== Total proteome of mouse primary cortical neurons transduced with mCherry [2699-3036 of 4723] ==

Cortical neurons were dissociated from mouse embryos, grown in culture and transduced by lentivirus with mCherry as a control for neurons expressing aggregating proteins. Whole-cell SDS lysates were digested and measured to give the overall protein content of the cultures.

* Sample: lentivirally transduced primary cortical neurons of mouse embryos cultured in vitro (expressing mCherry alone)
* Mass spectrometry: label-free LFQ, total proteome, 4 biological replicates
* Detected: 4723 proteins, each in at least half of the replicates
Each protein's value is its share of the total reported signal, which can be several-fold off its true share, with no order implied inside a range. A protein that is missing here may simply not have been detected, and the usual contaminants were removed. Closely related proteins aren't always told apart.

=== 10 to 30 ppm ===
gene	protein id	protein
5031439G07Rik	Q3UE31	Uncharacterized protein KIAA0930 homolog
Abhd16a	Q9Z1Q2	Phosphatidylserine lipase ABHD16A
Abl2	Q4JIM5	Tyrosine-protein kinase ABL2
Abraxas2	Q3TCJ1	BRISC complex subunit Abraxas 2
Acads	Q07417	Short-chain specific acyl-CoA dehydrogenase, mitochondrial
Acbd6	Q9D061	Acyl-CoA-binding domain-containing protein 6
Actbl2	Q8BFZ3	Beta-actin-like protein 2
Adpgk	Q8VDL4	ADP-dependent glucokinase
Ago1	Q8CJG1	Protein argonaute-1
Aip	O08915	AH receptor-interacting protein
Akap5	D3YVF0	A-kinase anchor protein 5
Akap7	O55074	A-kinase anchor protein 7 isoform alpha
Akap8l	Q9R0L7	A-kinase anchor protein 8-like
Akap9	Q70FJ1	A-kinase anchor protein 9
Anapc7	Q9WVM3	Anaphase-promoting complex subunit 7
Ankrd50	F7BE84	Ankyrin repeat domain 50
Apba2	P98084	Amyloid-beta A4 precursor protein-binding family A member 2
Araf	P04627	Serine/threonine-protein kinase A-Raf
Arf2	Q8BSL7	ADP-ribosylation factor 2
Arfgef2	A2A5R2	Brefeldin A-inhibited guanine nucleotide-exchange protein 2
Arfip2	Q8K221	Arfaptin-2
Arhgap33	Q80YF9	Rho GTPase-activating protein 33
Arhgap5	P97393	Rho GTPase-activating protein 5
Arid2	E9Q7E2	AT-rich interactive domain-containing protein 2
Armc1	Q9D7A8	Armadillo repeat-containing protein 1
Asah1	Q9WV54	Acid ceramidase
Asap1	Q9QWY8	Arf-GAP with SH3 domain, ANK repeat and PH domain-containing protein 1
Atg2b	Q80XK6	Autophagy-related protein 2 homolog B
Atg4b	Q8BGE6	Cysteine protease ATG4B
Atl3	Q91YH5	Atlastin-3
Avl9	Q80U56	Late secretory pathway protein AVL9 homolog
Babam1	Q3UI43	BRISC and BRCA1-A complex member 1
Babam2	Q8K3W0	BRISC and BRCA1-A complex member 2
Bag5	Q8CI32	BAG family molecular chaperone regulator 5
Bcan	Q61361	Brevican core protein
Bcl11a	Q9QYE3	BCL11 transcription factor A
Bles03	Q8VD62	UPF0696 protein C11orf68 homolog
Brcc3	P46737	Lys-63-specific deubiquitinase BRCC36
Brd4	Q9ESU6	Bromodomain-containing protein 4
Btaf1	E9QAE3	B-TFIID TATA-box binding protein associated factor 1
Cacna2d3	Q9Z1L5	Voltage-dependent calcium channel subunit alpha-2/delta-3
Cadm2	Q8BLQ9	Cell adhesion molecule 2
Cbr4	Q91VT4	3-oxoacyl-[acyl-carrier-protein] reductase
Ccdc177	Q3UHB8	Coiled-coil domain-containing protein 177
Ccdc25	Q78PG9	Coiled-coil domain-containing protein 25
Ccz1	Q8C1Y8	Vacuolar fusion protein CCZ1 homolog
Cdk9	Q99J95	Cyclin-dependent kinase 9
Celf6	Q7TN33	CUGBP Elav-like family member 6
Cemip	Q8BI06	Cell migration-inducing and hyaluronan-binding protein
Champ1	Q8K327	Chromosome alignment-maintaining phosphoprotein 1
Chd5	A2A8L1	Chromodomain-helicase-DNA-binding protein 5
Chmp3	Q9CQ10	Charged multivesicular body protein 3
Ciao1	Q99KN2	Probable cytosolic iron-sulfur protein assembly protein CIAO1
Cnot10	Q8BH15	CCR4-NOT transcription complex subunit 10
Cog7	Q3UM29	Conserved oligomeric Golgi complex subunit 7
Commd3	Q63829	COMM domain-containing protein 3
Commd9	Q8K2Q0	COMM domain-containing protein 9
Cox7a2l	Q61387	Cytochrome c oxidase subunit 7A2-like, mitochondrial
Cpeb2	Q812E0	Cytoplasmic polyadenylation element-binding protein 2
Cstf1	Q99LC2	Cleavage stimulation factor subunit 1
Cwc22	Q8C5N3	Pre-mRNA-splicing factor CWC22 homolog
Dcp1a	Q91YD3	mRNA-decapping enzyme 1A
Dctn6	Q9WUB4	Dynactin subunit 6
Denr	Q9CQJ6	Density-regulated protein
Dhrs4	Q99LB2	Dehydrogenase/reductase SDR family member 4
Diaph1	O08808	Protein diaphanous homolog 1
Dnajb6	O54946	DnaJ homolog subfamily B member 6
Dnajc2	P54103	DnaJ homolog subfamily C member 2
Dnajc3	Q91YW3	DnaJ homolog subfamily C member 3
Dner	Q8JZM4	Delta and Notch-like epidermal growth factor-related receptor
Dock9	Q8BIK4	Dedicator of cytokinesis protein 9
Dtd1	Q9DD18	D-aminoacyl-tRNA deacylase 1
Dus3l	Q91XI1	tRNA-dihydrouridine(47) synthase [NAD(P)(+)]-like
Dvl3	Q61062	Segment polarity protein dishevelled homolog DVL-3
Dyrk1a	Q61214	Dual specificity tyrosine-phosphorylation-regulated kinase 1A
Dzip3	Q7TPV2	E3 ubiquitin-protein ligase DZIP3
Eefsec	Q9JHW4	Selenocysteine-specific elongation factor
Efhd2	Q9D8Y0	EF-hand domain-containing protein D2
Elmod1	Q3V1U8	ELMO domain-containing protein 1
Emc7	Q9EP72	Endoplasmic reticulum membrane protein complex subunit 7
Enah	Q03173	Protein enabled homolog
Ergic3	Q9CQE7	Endoplasmic reticulum-Golgi intermediate compartment protein 3
Fam136a	Q9CR98	Protein FAM136A
Fam169a	Q5XG69	Soluble lamin-associated protein of 75 kDa
Fip1l1	Q9D824	Pre-mRNA 3'-end-processing factor FIP1
Fnta	Q61239	Protein farnesyltransferase/geranylgeranyltransferase type-1 subunit alpha
Fryl	F8VQ05	FRY like transcription coactivator
Gabra5	Q8BHJ7	Gamma-aminobutyric acid receptor subunit alpha-5
Gabrg2	P22723	Gamma-aminobutyric acid receptor subunit gamma-2
Gde1	Q9JL56	Glycerophosphodiester phosphodiesterase 1
Gk	Q64516	Glycerol kinase
Gldc	Q91W43	Glycine dehydrogenase (decarboxylating), mitochondrial
Gmppa	Q922H4	Mannose-1-phosphate guanylyltransferase regulatory subunit alpha
Gmppb	Q8BTZ7	Mannose-1-phosphate guanylyltransferase catalytic subunit beta
Golph3	Q9CRA5	Golgi phosphoprotein 3
Gprasp1	Q5U4C1	G-protein coupled receptor-associated sorting protein 1
Gspt2	Q149F3	Eukaryotic peptide chain release factor GTP-binding subunit ERF3B
Gstz1	Q9WVL0	Maleylacetoacetate isomerase
Hat1	Q8BY71	Histone acetyltransferase type B catalytic subunit
Hdhd2	Q3UGR5	Haloacid dehalogenase-like hydrolase domain-containing protein 2
Hectd3	Q3U487	E3 ubiquitin-protein ligase HECTD3
Hmg20a	Q9DC33	High mobility group protein 20A
Homer2	Q9QWW1	Homer protein homolog 2
Hpca	P84075	Neuron-specific calcium-binding protein hippocalcin
Hs2st1	Q8R3H7	Heparan sulfate 2-O-sulfotransferase 1
Hsdl2	Q2TPA8	Hydroxysteroid dehydrogenase-like protein 2
Ica1	P97411	Islet cell autoantigen 1
Ik	Q9Z1M8	Protein Red
Iqgap1	Q9JKF1	Ras GTPase-activating-like protein IQGAP1
Irf2bp1	Q8R3Y8	Interferon regulatory factor 2-binding protein 1
Islr2	Q5RKR3	Immunoglobulin superfamily containing leucine-rich repeat protein 2
Isoc1	Q91V64	Isochorismatase domain-containing protein 1
Ist1	Q9CX00	IST1 homolog
Itga6	Q61739	Integrin alpha-6
Itm2c	Q91VK4	Integral membrane protein 2C
Jakmip1	Q8BVL9	Janus kinase and microtubule-interacting protein 1
Kcnq2	Q9Z351	Potassium voltage-gated channel subfamily KQT member 2
Kgd4	Q9CQX8	Alpha-ketoglutarate dehydrogenase component 4
Kit	P05532	Mast/stem cell growth factor receptor Kit
Klhl22	Q99JN2	Kelch-like protein 22
Lamtor3	O88653	Ragulator complex protein LAMTOR3
Lbr	Q3U9G9	Delta(14)-sterol reductase LBR
Lgals1	P16045	Galectin-1
Lig1	P37913	DNA ligase 1
Lims1	Q99JW4	LIM and senescent cell antigen-like-containing domain protein 1
Lrch2	Q3UMG5	Leucine-rich repeat and calponin homology domain-containing protein 2
Lrrc4b	P0C192	Leucine-rich repeat-containing protein 4B
Lrrfip1	Q3UZ39	Leucine-rich repeat flightless-interacting protein 1
Lsm2	O35900	U6 snRNA-associated Sm-like protein LSm2
Lxn	P70202	Latexin
Lypla1	P97823	Acyl-protein thioesterase 1
Lzic	Q8K3C3	Protein LZIC
Lztfl1	Q9JHQ5	Leucine zipper transcription factor-like protein 1
Magi2	Q9WVQ1	Membrane-associated guanylate kinase, WW and PDZ domain-containing protein 2
Map4	F6XPV7	Microtubule-associated protein
Mapk10	Q61831	Mitogen-activated protein kinase 10
Mapk8ip1	Q9WVI9	C-Jun-amino-terminal kinase-interacting protein 1
Me2	Q99KE1	NAD-dependent malic enzyme, mitochondrial
Mesd	Q9ERE7	LRP chaperone MESD
Mest	Q07646	Mesoderm-specific transcript protein
Mios	Q8VE19	GATOR2 complex protein MIOS
Mmaa	Q8C7H1	Methylmalonic aciduria type A homolog, mitochondrial
Mpi	Q924M7	Mannose-6-phosphate isomerase
Mrpl1	Q99N96	Large ribosomal subunit protein uL1m
Mrpl10	Q3TBW2	Large ribosomal subunit protein uL10m
Mrpl17	Q9D8P4	Large ribosomal subunit protein bL17m
Mrpl20	Q9CQL4	Large ribosomal subunit protein bL20m
Mrpl23	O35972	Large ribosomal subunit protein uL23m
Mrpl27	Q99N92	Large ribosomal subunit protein bL27m
Mrpl38	Q8K2M0	Large ribosomal subunit protein mL38
Mrpl48	Q8JZS9	Large ribosomal subunit protein mL48
Mrpl50	Q8VDT9	Large ribosomal subunit protein mL50
Mrps11	Q9DCA2	Small ribosomal subunit protein uS11m
Mrps15	Q9DC71	Small ribosomal subunit protein uS15m
Mrps2	Q924T2	Small ribosomal subunit protein uS2m
Mrps24	Q9CQV5	Small ribosomal subunit protein uS3m
Mrps33	Q9D2R8	Small ribosomal subunit protein mS33
Msh2	P43247	DNA mismatch repair protein Msh2
Msmo1	Q9CRA4	Methylsterol monooxygenase 1
Mvb12b	Q6KAU4	Multivesicular body subunit 12B
Mydgf	Q9CPT4	Myeloid-derived growth factor
Myo16	Q5DU14	Unconventional myosin-XVI
Naa25	Q8BWZ3	N-alpha-acetyltransferase 25, NatB auxiliary subunit
Nacad	Q5SWP3	NAC-alpha domain-containing protein 1
Ncam2	O35136	Neural cell adhesion molecule 2
Ncapd2	Q8K2Z4	Condensin complex subunit 1
Ncbp3	Q8BZR9	Nuclear cap-binding protein subunit 3
Ncstn	P57716	Nicastrin
Ndnf	Q8C119	Protein NDNF
Ndufaf2	Q59J78	NADH dehydrogenase [ubiquinone] 1 alpha subcomplex assembly factor 2
Ndufb8	Q9D6J5	NADH dehydrogenase [ubiquinone] 1 beta subcomplex subunit 8, mitochondrial
Ndufv3	Q3U422	NADH:ubiquinone oxidoreductase core subunit V3
Necab2	Q91ZP9	N-terminal EF-hand calcium-binding protein 2
Nectin1	Q9JKF6	Nectin-1
Nemf	Q8CCP0	Ribosome quality control complex subunit NEMF
Nfu1	Q9QZ23	NFU1 iron-sulfur cluster scaffold homolog, mitochondrial
Nkrf	Q8BY02	NF-kappa-B-repressing factor
Nrbp2	Q91V36	Nuclear receptor-binding protein 2
Nt5c3b	Q3UFY7	7-methylguanosine phosphate-specific 5'-nucleotidase
Nub1	P54729	NEDD8 ultimate buster 1
Nudcd2	Q9CQ48	NudC domain-containing protein 2
Nudt16l1	Q8VHN8	Tudor-interacting repair regulator protein
Nudt5	Q9JKX6	ADP-sugar pyrophosphatase
Nup214	Q80U93	Nuclear pore complex protein Nup214
Nup43	P59235	Nucleoporin Nup43
Nup50	Q9JIH2	Nuclear pore complex protein Nup50
Olfm1	O88998	Noelin
Osbpl11	Q8CI95	Oxysterol-binding protein-related protein 11
Osgep	Q8BWU5	tRNA N6-adenosine threonylcarbamoyltransferase
Otc	P11725	Ornithine transcarbamylase, mitochondrial
Otud4	B2RRE7	OTU domain-containing protein 4
Paf1	Q8K2T8	RNA polymerase II-associated factor 1 homolog
Paip1	Q8VE62	Polyadenylate-binding protein-interacting protein 1
Pak6	Q3ULB5	Serine/threonine-protein kinase PAK 6
Paxbp1	P58501	PAX3- and PAX7-binding protein 1
Pcbp3	P57722	Poly(rC)-binding protein 3
Pcdha9	Q91Y09	
Pcid2	Q8BFV2	PCI domain-containing protein 2
Pcp4	P63054	Calmodulin regulator protein PCP4
Pcsk2	P21661	Neuroendocrine convertase 2
Pdcd5	P56812	Programmed cell death protein 5
Pde1b	Q01065	Dual specificity calcium/calmodulin-dependent 3',5'-cyclic nucleotide phosphodiesterase 1B
Pde6d	O55057	Retinal rod rhodopsin-sensitive cGMP 3',5'-cyclic phosphodiesterase subunit delta
Pdk3	Q922H2	[Pyruvate dehydrogenase (acetyl-transferring)] kinase isozyme 3, mitochondrial
Pepd	Q11136	Xaa-Pro dipeptidase
Pes1	Q9EQ61	Pescadillo homolog
Pex14	Q9R0A0	Peroxisomal membrane protein PEX14
Pex19	Q8VCI5	Peroxisomal biogenesis factor 19
Pgbd5	D3YZI9	PiggyBac transposable element-derived protein 5
Pgp	Q8CHP8	Glycerol-3-phosphate phosphatase
Phf5a	P83870	PHD finger-like domain-containing protein 5A
Phip	Q8VDD9	PH-interacting protein
Pik3r1	P26450	Phosphatidylinositol 3-kinase regulatory subunit alpha
Pip4p1	Q3TWL2	Type 1 phosphatidylinositol 4,5-bisphosphate 4-phosphatase
Pip4p2	Q9CZX7	Type 2 phosphatidylinositol 4,5-bisphosphate 4-phosphatase
Pkn1	P70268	Serine/threonine-protein kinase N1
Plat	P11214	Tissue-type plasminogen activator
Plekha5	E9Q6H8	Pleckstrin homology domain containing, family A member 5
Plgrkt	Q9D3P8	Plasminogen receptor (KT)
Plppr1	Q8BFZ2	Phospholipid phosphatase-related protein type 1
Pmpcb	Q9CXT8	Mitochondrial-processing peptidase subunit beta
Pnpt1	Q8K1R3	Polyribonucleotide nucleotidyltransferase 1, mitochondrial
Poldip2	Q91VA6	Polymerase delta-interacting protein 2
Ppig	A2AR02	Peptidyl-prolyl cis-trans isomerase G
Ppm1l	Q8BHN0	Protein phosphatase 1L
Ppp4r3a	Q6P2K6	Serine/threonine-protein phosphatase 4 regulatory subunit 3A
Ppp6r1	Q7TSI3	Serine/threonine-protein phosphatase 6 regulatory subunit 1
Ppp6r2	Q8R3Q2	Serine/threonine-protein phosphatase 6 regulatory subunit 2
Prkab2	Q6PAM0	5'-AMP-activated protein kinase subunit beta-2
Prmt3	Q922H1	Protein arginine N-methyltransferase 3
Prmt8	Q6PAK3	Protein arginine N-methyltransferase 8
Psme3	P61290	Proteasome activator complex subunit 3
Ptms	Q9D0J8	Parathymosin
Ptpn9	O35239	Tyrosine-protein phosphatase non-receptor type 9
Ptprk	P35822	Receptor-type tyrosine-protein phosphatase kappa
Pum2	Q80U58	Pumilio homolog 2
Rab11fip5	Q6ZQ33	Rab11 family-interacting protein 5
Rab3b	Q9CZT8	Ras-related protein Rab-3B
Rab8b	P61028	Ras-related protein Rab-8B
Rab9a	Q9R0M6	Ras-related protein Rab-9A
Rab9b	Q8BHH2	Ras-related protein Rab-9B
Rabgap1l	A6H6A9	Rab GTPase-activating protein 1-like
Rap2b	P61226	Ras-related protein Rap-2b
Rapgef1	Q3UGX8	CRK SH3-binding GNRP
Raver1	Q9CW46	Ribonucleoprotein PTB-binding 1
Rbbp9	O88851	Serine hydrolase RBBP9
Rcn1	Q05186	Reticulocalbin-1
Recql	Q9Z129	ATP-dependent DNA helicase Q1
Rfc2	Q9WUK4	Replication factor C subunit 2
Rfc5	Q9D0F6	Replication factor C subunit 5
Rfk	Q8CFV9	Riboflavin kinase
Rfx3	P48381	Transcription factor RFX3
Rhof	Q8BYP3	Rho-related GTP-binding protein RhoF
Rsu1	Q01730	Ras suppressor protein 1
Rundc3a	O08576	RUN domain-containing protein 3A
Rwdd1	Q9CQK7	RWD domain-containing protein 1
Sarnp	Q9D1J3	SAP domain-containing ribonucleoprotein
Sars2	Q9JJL8	Serine--tRNA ligase, mitochondrial
Sbds	P70122	Ribosome maturation protein SBDS
Scaf8	Q6DID3	SR-related and CTD-associated factor 8
Sec11a	Q9R0P6	Signal peptidase complex catalytic subunit SEC11A
Sema3c	Q62181	Semaphorin-3C
Sez6l2	Q4V9Z5	Seizure 6-like protein 2
Sf3b6	P59708	Splicing factor 3B subunit 6
Sh3pxd2b	A2AAY5	SH3 and PX domain-containing protein 2B
Shank3	Q4ACU6	SH3 and multiple ankyrin repeat domains protein 3
Shoc2	O88520	Leucine-rich repeat protein SHOC-2
Shroom2	A2ALU4	Protein Shroom2
Sin3a	Q60520	Paired amphipathic helix protein Sin3a
Slc17a7	Q3TXX4	Vesicular glutamate transporter 1
Slc25a10	Q9QZD8	Mitochondrial dicarboxylate carrier
Slc2a3	P32037	Solute carrier family 2, facilitated glucose transporter member 3
Slc39a10	Q6P5F6	Zinc transporter ZIP10
Slc4a10	Q5DTL9	Sodium-driven chloride bicarbonate exchanger
Slc6a6	O35316	Sodium- and chloride-dependent taurine transporter
Smarcad1	Q04692	SWI/SNF-related matrix-associated actin-dependent regulator of chromatin subfamily A containing DEAD/H box 1
Snap29	Q9ERB0	Synaptosomal-associated protein 29
Snrpb2	Q9CQI7	U2 small nuclear ribonucleoprotein B''
Snx10	Q9CWT3	Sorting nexin-10
Snx30	Q8CE50	Sorting nexin-30
Spats2	Q8K1N4	Spermatogenesis-associated serine-rich protein 2
Spin1	Q61142	Spindlin-1
Spryd4	Q91WK1	SPRY domain-containing protein 4
Sqle	P52019	Squalene monooxygenase
Ss18l1	Q8BW22	Calcium-responsive transactivator
Ssr1	Q9CY50	Translocon-associated protein subunit alpha
Ssu72	Q9CY97	RNA polymerase II subunit A C-terminal domain phosphatase SSU72
Sulf2	Q8CFG0	Extracellular sulfatase Sulf-2
Sun2	Q8BJS4	SUN domain-containing protein 2
Synrg	Q5SV85	Synergin gamma
Tbc1d13	Q8R3D1	TBC1 domain family member 13
Tcf25	Q8R3L2	Ribosome quality control complex subunit TCF25
Tdrkh	Q80VL1	Tudor and KH domain-containing protein
Tecpr1	Q80VP0	Tectonin beta-propeller repeat-containing protein 1
Thnsl1	Q8BH55	Threonine synthase-like 1
Thoc1	Q8R3N6	THO complex subunit 1
Thumpd1	Q99J36	THUMP domain-containing protein 1
Tia1	P52912	Cytotoxic granule associated RNA binding protein TIA1
Timm29	Q8BGX2	Mitochondrial import inner membrane translocase subunit Tim29
Tjp2	Q9Z0U1	Tight junction protein 2
Tkfc	Q8VC30	Triokinase/FMN cyclase
Tle3	Q08122	Transducin-like enhancer protein 3
Tm9sf4	Q8BH24	Transmembrane 9 superfamily member 4
Tmco1	Q921L3	Calcium load-activated calcium channel
Tmem263	Q9DAM7	Transmembrane protein 263
Tmem30a	Q8VEK0	Cell cycle control protein 50A
Tnc	Q80YX1	Tenascin
Tom1	O88746	Target of Myb1 membrane trafficking protein
Tprg1l	Q9DBS2	Tumor protein p63-regulated gene 1-like protein
Trappc1	Q5NCF2	Trafficking protein particle complex subunit 1
Trappc10	Q3TLI0	Trafficking protein particle complex subunit 10
Trappc12	Q8K2L8	Trafficking protein particle complex subunit 12
Trappc5	Q9CQA1	Trafficking protein particle complex subunit 5
Trim33	Q99PP7	E3 ubiquitin-protein ligase TRIM33
Tsc1	Q9EP53	Hamartin
Tsc2	Q61037	Tuberin
Tsc22d1	P62500	TSC22 domain family protein 1
Ttyh1	Q9D3A9	Protein tweety homolog 1
Ubap2	Q91VX2	Ubiquitin-associated protein 2
Ube2v2	Q9D2M8	Ubiquitin-conjugating enzyme E2 variant 2
Ubfd1	Q78JW9	Ubiquitin domain-containing protein UBFD1
Ubl4a	P21126	Ubiquitin-like protein 4A
Ubp1	Q811S7	Upstream-binding protein 1
Ufl1	Q8CCJ3	E3 UFM1-protein ligase 1
Vamp7	P70280	Vesicle-associated membrane protein 7
Vcl	Q64727	Vinculin
Vps8	Q0P5W1	Vacuolar protein sorting-associated protein 8 homolog
Wbp11	Q923D5	WW domain-binding protein 11
Wdr33	Q8K4P0	pre-mRNA 3' end processing protein WDR33
Wdr44	Q6NVE8	WD repeat-containing protein 44
Wipi2	Q80W47	WD repeat domain phosphoinositide-interacting protein 2
Wrnip1	Q91XU0	ATPase WRNIP1
Zc3h15	Q3TIV5	Zinc finger CCCH domain-containing protein 15
Zc3h4	Q6ZPZ3	Zinc finger CCCH domain-containing protein 4
Zc3h6	Q8BYK8	Zinc finger CCCH domain-containing protein 6
Zfp37	P17141	Zinc finger protein 37
Zmym3	Q9JLM4	Zinc finger MYM-type protein 3
Zmym4	A2A791	Zinc finger MYM-type protein 4